Title: DDX41 immunoprecipitation from wild-type mouse retina compared with control IgG

DDX41 is a DEAD-box RNA helicase that takes part in pre-mRNA splicing and also acts as a cytosolic DNA sensor upstream of STING in innate immunity. Retinal lysates from wild-type mice were immunoprecipitated with an anti-DDX41 antibody or with a non-specific IgG, and the co-purifying proteins were identified. Proteins enriched over the IgG pull-down are candidate DDX41 partners in retina.

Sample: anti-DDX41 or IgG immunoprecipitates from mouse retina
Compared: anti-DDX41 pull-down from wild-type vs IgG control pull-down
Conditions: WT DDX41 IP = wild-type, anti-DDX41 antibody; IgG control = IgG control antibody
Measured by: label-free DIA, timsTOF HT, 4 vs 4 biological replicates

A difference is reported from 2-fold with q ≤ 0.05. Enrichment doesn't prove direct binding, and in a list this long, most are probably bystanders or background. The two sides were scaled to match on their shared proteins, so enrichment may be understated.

Of 1587 proteins tested, 111 were enriched.

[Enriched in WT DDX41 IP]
Slc25a12 Electrogenic aspartate/glutamate antiporter SLC25A12, mitochondrial: 170×
Ddx41 Probable ATP-dependent RNA helicase DDX41: 120×
Nlgn3 Neuroligin-3: 86×
Eef1b Elongation factor 1-beta: 59×
Eef1g Elongation factor 1-gamma: 44×
Eef1d Elongation factor 1-delta: 39×
Chmp4b Charged multivesicular body protein 4b: 39×
Sqstm1 Sequestosome-1: 35×
Clcn6 H(+)/Cl(-) exchange transporter 6: 30×
Vim Vimentin: 22×
Chmp2a Charged multivesicular body protein 2a: 22×
Chmp3 Charged multivesicular body protein 3: 21×
Gucy2e Retinal guanylyl cyclase 1: 20×
Cacna1f Voltage-dependent L-type calcium channel subunit alpha-1F: 14×
Ctbp2 C-terminal-binding protein 2: 13×
Samd7 Sterile alpha motif domain-containing protein 7: 12×
Trip6 Thyroid receptor-interacting protein 6: 12×
Vars1 Valine--tRNA ligase: 11×
Dpysl3 Dihydropyrimidinase-related protein 3: 11×
Fip1l1 Pre-mRNA 3'-end-processing factor FIP1: 11×
Nkap NF-kappa-B-activating protein: 9×
Cdadc1 Cytidine and dCMP deaminase domain-containing protein 1: 9×
Samd11 Sterile alpha motif domain-containing protein 11: 7.3×
Chmp2b Charged multivesicular body protein 2b: 7.2×
Ndufa10 NADH dehydrogenase [ubiquinone] 1 alpha subcomplex subunit 10, mitochondrial: 6.5×
Nipsnap2 Protein NipSnap homolog 2: 6.4×
Echs1 Enoyl-CoA hydratase, mitochondrial: 6.1×
Dpysl2 Dihydropyrimidinase-related protein 2: 5.8×
Slc2a1 Solute carrier family 2, facilitated glucose transporter member 1: 5.5×
Hnrnpm Heterogeneous nuclear ribonucleoprotein M: 5.5×
Akap8l A-kinase anchor protein 8-like: 4.7×
Ina Alpha-internexin: 4.7×
Nefm Neurofilament medium polypeptide: 4.6×
Rap1gap Rap1 GTPase-activating protein 1: 4.3×
Nefl Neurofilament light polypeptide: 4.3×
Mccc1 Methylcrotonoyl-CoA carboxylase subunit alpha, mitochondrial: 4.3×
Cpsf1 Cleavage and polyadenylation specificity factor subunit 1: 4.1×
Mccc2 Methylcrotonoyl-CoA carboxylase beta chain, mitochondrial: 4.1×
Dlgap1 Disks large-associated protein 1: 4×
Iqsec1 IQ motif and SEC7 domain-containing protein 1: 3.8×
Rimbp2 RIMS-binding protein 2: 3.8×
Cars1 Cysteine--tRNA ligase, cytoplasmic: 3.5×
Gfap Glial fibrillary acidic protein: 3.4×
Abtb3 Ankyrin repeat- and BTB/POZ domain-containing protein 3: 3.4×
Nos1 Nitric oxide synthase 1: 3.3×
Raly RNA-binding protein Raly: 3.2×
Unc119 Protein unc-119 homolog A: 3.1×
Pcbp1 Poly(rC)-binding protein 1: 3.1×
Myef2 Myelin expression factor 2: 3.1×
Grin1 Glutamate receptor ionotropic, NMDA 1: 3×
Slc12a5 Solute carrier family 12 member 5: 3×
Pclo Protein piccolo: 2.9×
Hnrnpc Heterogeneous nuclear ribonucleoproteins C1/C2: 2.9×
Acly ATP-citrate synthase: 2.9×
Erc2 ERC protein 2: 2.7×
Tubb2b Tubulin beta-2B chain: 2.7×
Tubb2a Tubulin beta-2A chain: 2.6×
Srcin1 SRC kinase signaling inhibitor 1: 2.5×
Coro2b Coronin-2B: 2.5×
Tubb5 Tubulin beta-5 chain: 2.5×
Atp2b2 Plasma membrane calcium-transporting ATPase 2: 2.5×
Tubb3 Tubulin beta-3 chain: 2.4×
Erlin2 Erlin-2: 2.4×
Tubb4a Tubulin beta-4A chain: 2.4×
Slc25a22 Mitochondrial glutamate carrier 1: 2.4×
Tuba1b Tubulin alpha-1B chain: 2.4×
Msi1 RNA-binding protein Musashi homolog 1: 2.3×
Pcbp2 Poly(rC)-binding protein 2: 2.3×
Pfkp ATP-dependent 6-phosphofructokinase, platelet type: 2.3×
Plch1 1-phosphatidylinositol 4,5-bisphosphate phosphodiesterase eta-1: 2.3×
Sfxn3 Sideroflexin-3: 2.3×
Dlgap4 Disks large-associated protein 4: 2.3×
Pfkm ATP-dependent 6-phosphofructokinase, muscle type: 2.3×
Abcd3 ATP-binding cassette sub-family D member 3: 2.2×
Slc1a3 Excitatory amino acid transporter 1: 2.2×
Sv2b Synaptic vesicle glycoprotein 2B: 2.2×
Dmxl2 DmX-like protein 2: 2.2×
Pkm Pyruvate kinase PKM: 2.2×
Slc6a9 Sodium- and chloride-dependent glycine transporter 1: 2.1×
Mars1 Methionine--tRNA ligase, cytoplasmic: 2.1×
Sv2a Synaptic vesicle glycoprotein 2A: 2.1×
Rho Rhodopsin: 2.1×
Slc6a11 Sodium- and chloride-dependent GABA transporter 3: 2.1×
Baiap2 BAR/IMD domain-containing adapter protein 2: 2×
Aqr RNA helicase aquarius: 2×
Pfkl ATP-dependent 6-phosphofructokinase, liver type: 2×

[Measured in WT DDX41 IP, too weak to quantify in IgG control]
Nlgn2 Neuroligin-2: 4/4 replicates
Scai Protein SCAI: 4/4 replicates
Cep89 Centrosomal protein of 89 kDa: 4/4 replicates
Gab1 GRB2-associated-binding protein 1: 4/4 replicates
Nlgn1 Neuroligin-1: 4/4 replicates
Nes Nestin: 4/4 replicates
Cpsf4 Cleavage and polyadenylation specificity factor subunit 4: 4/4 replicates
Anapc1 Anaphase-promoting complex subunit 1: 4/4 replicates
Lzts3 Leucine zipper putative tumor suppressor 3: 4/4 replicates
Unc119b Protein unc-119 homolog B: 4/4 replicates
Nkd1 Protein naked cuticle homolog 1: 4/4 replicates
Prpf39 Pre-mRNA-processing factor 39: 4/4 replicates
Cdkn2aip CDKN2A-interacting protein: 4/4 replicates
Nlgn4l Neuroligin 4-like: 4/4 replicates
Abca8a ABC-type organic anion transporter ABCA8A: 4/4 replicates
Lyrm4 LYR motif-containing protein 4: 4/4 replicates
Anapc16 Anaphase-promoting complex subunit 16: 4/4 replicates
Vps25 Vacuolar protein-sorting-associated protein 25: 4/4 replicates
Gja10 Gap junction alpha-10 protein: 4/4 replicates
Eeig1 Early estrogen-induced gene 1 protein: 4/4 replicates
Saraf Store-operated calcium entry-associated regulatory factor: 4/4 replicates
Nefh Neurofilament heavy polypeptide: 4/4 replicates
Rbm22 Pre-mRNA-splicing factor RBM22: 4/4 replicates
Dock10 Dedicator of cytokinesis protein 10: 4/4 replicates
Cdc16 Cell division cycle protein 16 homolog: 4/4 replicates

DDX41 itself is among the most enriched proteins, alongside the eEF1B complex subunits (Eef1b, Eef1g, Eef1d) and several ESCRT-III components (Chmp4b, Chmp2a, Chmp3, Chmp2b). Photoreceptor and ribbon-synapse proteins such as Gucy2e, Cacna1f and Ctbp2, and mRNA 3'-end processing and splicing factors (Fip1l1, Cpsf4, Prpf39), are also enriched. Co-immunoprecipitation from tissue lysate cannot separate direct partners from indirect or post-lysis associations.